Plasmodium berghei PBANKA_1455100 – replication factor C subunit 4, putative

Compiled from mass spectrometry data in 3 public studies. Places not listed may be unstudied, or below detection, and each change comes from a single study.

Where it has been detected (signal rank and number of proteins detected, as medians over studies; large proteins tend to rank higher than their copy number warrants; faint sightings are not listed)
zygotes  rank 410 of 1200 (1 study)
schizonts  rank 640 of 1800 (1 study)

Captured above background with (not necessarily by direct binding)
mCherry-PP1c pull-down vs wild-type control pull-down, in anti-RFP pull-downs from Plasmodium berghei ANKA gametocytes: 2.2x (n=5)